GDP-mannose pyrophosphorylase (NCU05937) in Neurospora crassa [Q7S2E1]

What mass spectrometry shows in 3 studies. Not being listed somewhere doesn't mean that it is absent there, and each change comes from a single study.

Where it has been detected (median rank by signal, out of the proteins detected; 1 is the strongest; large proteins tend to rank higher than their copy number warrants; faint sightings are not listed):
• cultured cells: rank 380 of 3200 (2 studies, 340 to 420)
• mycelium: rank 480 of 3600 (1 study)
• conidia: rank 520 of 3600 (1 study)